# Homo sapiens CFB – Complement factor B (entries 1 to 229 of 459)

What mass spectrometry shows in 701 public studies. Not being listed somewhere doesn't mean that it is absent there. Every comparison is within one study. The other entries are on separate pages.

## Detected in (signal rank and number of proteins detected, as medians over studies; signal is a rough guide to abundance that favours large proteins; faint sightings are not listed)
aortic valve; no. 36 of 3800 (1 study)
synovial membrane; no. 59 of 7000 (1 study)
lymph node perfusate; no. 36 of 1500 (1 study)
nasal secretions; no. 39 of 1400 (1 study)
surgical drain fluid; no. 44 of 1700 (1 study)
drain fluid; no. 43 of 1500 (1 study)
cerebrospinal fluid (Homo sapiens with Streptococcus pneumoniae); no. 17 of 160 (1 study)
bile; no. 60 of 2000 (2 studies, 55 to 66)
mural thrombus; no. 60 of 1700 (1 study)
amniotic fluid; no. 60 of 1700 (2 studies, 54 to 67)
wound fluid; no. 40 of 750 (1 study)
cerebrospinal fluid; no. 38 of 680 (34 studies, middle half 31 to 55)
aqueous humor; no. 41 of 700 (7 studies, 14 to 58)
exhaled breath condensate; no. 27 of 270 (1 study)
bronchoalveolar lavage fluid; no. 74 of 1800 (3 studies, 56 to 760)
blood; no. 54 of 950 (3 studies, 24 to 1400)
cord blood plasma; no. 22 of 150 (1 study)
vitreous humor; no. 46 of 600 (2 studies, 23 to 70)
bronchoalveolar lavage fluid (Homo sapiens with Severe acute respiratory syndrome coronavirus 2); no. 52 of 720 (1 study)
sonicate fluid; no. 86 of 1900 (2 studies, 76 to 97)
follicular fluid; no. 49 of 590 (2 studies, 44 to 54)
ovarian carcinoma; no. 140 of 4400 (1 study)
blood serum; no. 37 of 310 (36 studies, middle half 28 to 43)
synovial fluid; no. 37 of 310 (3 studies, 32 to 38)
blood plasma (Homo sapiens with Severe acute respiratory syndrome coronavirus 2); no. 38 of 290 (1 study)
exhaled breath condensate (Homo sapiens with Mycobacterium tuberculosis); no. 35 of 240 (1 study)
NP/inner annulus fibrosus; no. 72 of 990 (1 study)
pleura; no. 180 of 5500 (1 study)
nucleus pulposus; no. 70 of 830 (1 study)
inner annulus fibrosus; no. 76 of 970 (1 study)
blood plasma; no. 43 of 300 (75 studies, middle half 34 to 54)
gingival crevicular fluid (Homo sapiens with microbial community); no. 120 of 2500 (1 study)
platelet-rich fibrin; no. 34 of 180 (1 study)
outer annulus fibrosus; no. 100 of 1500 (1 study)
tear fluid and conjunctival cells; no. 87 of 1100 (1 study)
carotid artery; no. 94 of 1200 (2 studies, 29 to 160)
pancreatic tumor stroma; no. 120 of 1900 (1 study)
articular cartilage; no. 170 of 3800 (2 studies, 150 to 200)
metastatic tumor; no. 130 of 2100 (1 study)
breast; no. 140 of 2300 (4 studies, 110 to 480)
metastatic pancreatic ductal adenocarcinoma tumor; no. 260 of 7000 (1 study)
ovary; no. 150 of 2300 (1 study)
infrarenal aorta; no. 160 of 2300 (1 study)
gingival crevicular fluid; no. 96 of 880 (1 study)
seroma fluid; no. 48 of 210 (1 study)
tear fluid; no. 160 of 2100 (8 studies, middle half 120 to 190)
prostate; no. 170 of 2500 (5 studies, 160 to 1800)
right atrium; no. 260 of 5200 (2 studies, 250 to 270)
femoral artery; no. 220 of 3600 (1 study)
left atrium; no. 280 of 5300 (1 study)
olfactory mucosa; no. 220 of 3300 (1 study)
pancreatic tumor; no. 200 of 2600 (3 studies, 170 to 230)
sputum; no. 150 of 1400 (4 studies, 62 to 430)
carotid atherosclerotic plaque; no. 220 of 3000 (2 studies, 190 to 240)
liver metastasis; no. 340 of 7000 (1 study)
left atrial appendage; no. 190 of 2200 (1 study)
sural nerve; no. 120 of 920 (1 study)
seminal vesicle; no. 180 of 1800 (1 study)
visceral adipose tissue; no. 200 of 2300 (3 studies, 120 to 240)
lymph; no. 70 of 250 (1 study)
abdominal aorta; no. 110 of 600 (1 study)
kidney tubulointerstitium; no. 370 of 6800 (1 study)
paraganglioma; no. 270 of 3500 (1 study)
subcutaneous adipose tissue; no. 220 of 2200 (3 studies, 180 to 290)
colon submucosa/wall; no. 270 of 3000 (1 study)
anus; no. 250 of 2600 (1 study)
mammary xenograft tumor (Homo sapiens with Mus musculus); no. 460 of 8300 (1 study)
tumor; no. 420 of 6200 (1 study)
coronary artery; no. 160 of 880 (1 study)
ovarian tumor; no. 460 of 7300 (3 studies, 190 to 470)
embryo; no. 190 of 1200 (1 study)
pancreatic stroma; no. 240 of 2000 (1 study)
dermal interstitial fluid; no. 200 of 1300 (1 study)
skin; no. 290 of 2700 (10 studies, middle half 190 to 470)
peritoneum; no. 100 of 320 (1 study)
glomeruli; no. 360 of 3800 (2 studies, 340 to 380)
lymph node; no. 270 of 2000 (1 study)
breast milk; no. 130 of 460 (1 study)
dermis; no. 260 of 1800 (2 studies, 110 to 400)
tumor interstitial fluid; no. 230 of 1400 (2 studies, 130 to 330)
colon mucosa; no. 380 of 3700 (4 studies, 320 to 400)
adrenal gland; no. 500 of 6300 (3 studies, 440 to 510)
ECRF24 cells; no. 370 of 3300 (1 study)
thrombus; no. 270 of 1800 (2 studies, 230 to 320)
dental pulp; no. 200 of 870 (1 study)
saliva; no. 190 of 740 (13 studies, middle half 140 to 230)
maternal-fetal contact region; no. 250 of 1200 (1 study)
dentin; no. 78 of 120 (1 study)
urine; no. 200 of 730 (11 studies, middle half 130 to 310)
nasal mucosa; no. 360 of 2400 (2 studies, 140 to 580)
lung tumor; no. 440 of 3500 (3 studies, 280 to 730)
right ventricle myocardium; no. 390 of 2600 (1 study)
pancreatic neuroendocrine neoplasm; no. 640 of 7000 (1 study)
upper respiratory tract swabs (Homo sapiens with Severe acute respiratory syndrome coronavirus 2); no. 260 of 1200 (1 study)
meninges; no. 440 of 2800 (2 studies, 210 to 670)
breast tumor; no. 470 of 3100 (6 studies, 270 to 1400)
cerebral thrombus; no. 200 of 530 (1 study)
vertebral bone marrow; no. 240 of 760 (1 study)
arterial media; no. 220 of 670 (1 study)
colorectal tumor; no. 550 of 4000 (5 studies, 420 to 1000)
3D intestinal model; no. 290 of 1100 (1 study)
pancreatic tumor epithelium; no. 500 of 3200 (1 study)
saliva (microbial community with Homo sapiens); no. 310 of 1100 (1 study)
thyroid gland; no. 590 of 4100 (2 studies, 320 to 860)
decidua; no. 400 of 1900 (1 study)
intervertebral disc; no. 340 of 1400 (1 study)
adrenal medulla; no. 480 of 2400 (1 study)
right atrial appendage; no. 610 of 3900 (1 study)
kidney cortex; no. 680 of 4600 (2 studies, 630 to 730)
cervix; no. 220 of 460 (1 study)
left ventricle myocardium; no. 530 of 2700 (3 studies, 410 to 930)
urinary bladder; no. 580 of 3100 (2 studies, 310 to 850)
skull; no. 700 of 4200 (2 studies, 570 to 830)
melanoma; no. 860 of 6100 (2 studies, 800 to 920)
oral squamous cell carcinoma; no. 750 of 4600 (1 study)
muscle-tendon tissue; no. 620 of 3000 (1 study)
skull bone marrow; no. 760 of 4300 (1 study)
liver; no. 780 of 4600 (19 studies, middle half 580 to 1100)
lung; no. 640 of 3100 (9 studies, middle half 240 to 760)
fibroblastic foci; no. 520 of 2000 (2 studies, 290 to 750)
thyroid; no. 520 of 1900 (3 studies, 220 to 530)
head and neck squamous cell carcinoma tumor; no. 1100 of 9200 (1 study)
endometrial organoids; no. 390 of 1100 (1 study)
glioblastoma; no. 580 of 2300 (3 studies, 500 to 1700)
left ventricle; no. 870 of 5000 (5 studies, 450 to 1100)
anterior lens capsule; no. 920 of 5500 (1 study)
interventricular septum; no. 940 of 5400 (1 study)
intestine; no. 590 of 2200 (1 study)
ileum; no. 760 of 3500 (1 study)
honeycomb cyst airway; no. 760 of 3500 (1 study)
tonsil; no. 800 of 3600 (2 studies, 180 to 1400)
heart left ventricle; no. 750 of 3100 (5 studies, 370 to 1000)
glioblastoma tumor; no. 770 of 3100 (1 study)
infected red blood cells (Plasmodium falciparum with Homo sapiens); no. 600 of 1900 (1 study)
colon; no. 820 of 3500 (8 studies, middle half 500 to 970)
bile duct; no. 740 of 2800 (2 studies, 340 to 1100)
trigeminal ganglion; no. 710 of 2300 (1 study)
liver spheroids; no. 1200 of 5900 (1 study)
jejunal mucosa; no. 1200 of 6400 (1 study)
esophagus; no. 920 of 3400 (5 studies, 410 to 1100)
3D intestinal model (Homo sapiens with Entamoeba histolytica); no. 560 of 1200 (1 study)
chorionic villi; no. 540 of 1100 (2 studies, 520 to 560)
medulloblastoma; no. 1400 of 7700 (2 studies, 730 to 2100)
craniopharyngioma; no. 970 of 3600 (1 study)
epithelium overlying fibroblastic foci; no. 810 of 2500 (1 study)
vertebra; no. 1200 of 5700 (1 study)
lung adenocarcinoma; no. 1200 of 4800 (2 studies, 580 to 1700)
pelvis; no. 1200 of 5400 (1 study)
CD34+ bone marrow cells; no. 1100 of 4100 (1 study)
intervertebral disc (Homo sapiens with Mycobacterium tuberculosis); no. 640 of 1400 (1 study)
platelets; no. 910 of 2800 (4 studies, 650 to 1400)
bronchial epithelial cells; no. 1100 of 3700 (1 study)
stratum corneum; no. 1000 of 3500 (1 study)
gingiva; no. 660 of 1400 (1 study)
endometrium; no. 1100 of 4000 (1 study)
placenta; no. 720 of 1600 (3 studies, 410 to 900)
heart; no. 1100 of 3500 (4 studies, 660 to 1600)
blood neutrophils; no. 1000 of 3100 (3 studies, 400 to 2700)
semen; no. 650 of 1300 (2 studies, 200 to 1100)
kidney; no. 1100 of 3200 (7 studies, 420 to 2500)
Calu-3 cells (Homo sapiens with Severe acute respiratory syndrome coronavirus 2); no. 1600 of 7500 (2 studies, 1600 to 1700)
appendix; no. 850 of 2000 (1 study)
3D bone model; no. 1100 of 3300 (1 study)
red blood cells; no. 590 of 930 (1 study)
meningioma; no. 780 of 1600 (2 studies, 500 to 1100)
melanoma tumor; no. 1000 of 2700 (1 study)
glomerulus; no. 850 of 1800 (4 studies, 720 to 2100)
skeletal muscle; no. 980 of 2400 (11 studies, middle half 790 to 1200)
macrophages; no. 1300 of 3900 (1 study)
H226 cells; no. 1200 of 3100 (1 study)
Merkel cell carcinoma xenograft tumor (Homo sapiens with Mus musculus); no. 2300 of 11000 (1 study)
hepatocytes; no. 1400 of 3500 (7 studies, 540 to 2300)
exocrine pancreas parenchyma; no. 1200 of 2500 (1 study)
myocardium; no. 1200 of 2800 (1 study)
medulloblastoma tumor; no. 2100 of 8300 (1 study)
skeletal muscle fibers; no. 1100 of 2200 (3 studies, 780 to 1400)
kidney tubules; no. 1700 of 5000 (1 study)
naive T cells; no. 1700 of 5400 (1 study)
proximal colon; no. 950 of 1600 (1 study)
distal colon; no. 950 of 1600 (1 study)
oral squamous cell carcinoma tissue; no. 1000 of 1700 (1 study)
hepatocyte spheroids; no. 1400 of 3200 (3 studies, 380 to 1700)
pelvis bone marrow; no. 1800 of 5500 (1 study)
pancreas; no. 1500 of 3600 (6 studies, 550 to 3100)
amnion; no. 1200 of 2100 (1 study)
cortical organoids; no. 1800 of 4900 (1 study)
rectal cancer; no. 1600 of 4000 (1 study)
testis; no. 1200 of 2000 (1 study)
pancreatic β-like cell spheroids; no. 1300 of 2400 (1 study)
Burkitt lymphoma tumor; no. 1800 of 4900 (1 study)
ascending colon; no. 1300 of 2300 (1 study)
high-grade glioma; no. 1600 of 3500 (2 studies, 1500 to 1600)
dental plaque (microbial community with Homo sapiens); no. 1300 of 2500 (1 study)
vertebra bone marrow; no. 2000 of 5400 (1 study)
spleen; no. 1600 of 3200 (1 study)
monocyte-derived macrophages; no. 2100 of 5700 (5 studies, 460 to 3100)
soleus muscle; no. 1900 of 4700 (2 studies, 1300 to 2500)
iPSC-derived cortical neurons; no. 1900 of 4600 (1 study)
choroid plexus organoids; no. 2200 of 6300 (1 study)
brain; no. 2100 of 5700 (2 studies, 2100 to 2200)
olfactory bulb; no. 1600 of 3300 (1 study)
CFPAC-1 cells; no. 1400 of 2300 (1 study)
occipital artery; no. 1900 of 4200 (1 study)
OVSAHO cells; no. 2100 of 5000 (1 study)
placenta barrier model; no. 2500 of 7000 (1 study)
temporal artery; no. 2000 of 4200 (1 study)
peripheral blood mononuclear cells; no. 2500 of 6500 (2 studies, 2000 to 3100)
CA1 region of hippocampus; no. 2300 of 5300 (1 study)
nasal epithelium ALI culture; no. 2100 of 4300 (1 study)
dorsolateral prefrontal cortex; no. 1800 of 2800 (1 study)
nasal epithelium ALI culture (Homo sapiens with Severe acute respiratory syndrome coronavirus 2); no. 2200 of 4300 (1 study)
MDA-MB-231 cells; no. 2900 of 7000 (3 studies, 2600 to 4200)
frontal cortex; no. 2600 of 5500 (2 studies)
pancreatic islets; no. 2600 of 5200 (2 studies, 550 to 4600)
midbrain organoids; no. 2800 of 6300 (1 study)
pancreatic cancer cell lines; no. 2100 of 3500 (1 study)
colon organoids; no. 3000 of 6800 (1 study)
hippocampus; no. 2400 of 4200 (3 studies, 1600 to 2400)
cerebellum; no. 2200 of 3500 (2 studies, 1800 to 2600)
brainstem; no. 2400 of 4000 (1 study)
stem cell-derived cardiomyocyte aggregates; no. 2400 of 4000 (1 study)
mesenchymal stem cells; no. 3200 of 6800 (1 study)
SW1990 cells; no. 3300 of 7000 (1 study)
HepAD38 cells; no. 2700 of 4400 (1 study)
induced regulatory T cells; no. 2400 of 3500 (1 study)
neutrophils; no. 2900 of 5000 (1 study)
HepG2 cells; no. 3500 of 7000 (6 studies, 720 to 5000)
cerebral cortex; no. 3100 of 5600 (3 studies, 2200 to 3300)
exocrine pancreas; no. 3600 of 6700 (1 study)